Title: RuvB-like helicase (LOC102659805), Glycine max

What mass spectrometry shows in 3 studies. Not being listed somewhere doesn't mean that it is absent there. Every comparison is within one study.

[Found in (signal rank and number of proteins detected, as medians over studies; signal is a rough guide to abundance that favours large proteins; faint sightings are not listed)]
* alternative protein food | #990 of 4300 (1 study)
* radicle | #940 of 3100 (1 study)
* leaf | #2200 of 7200 (1 study)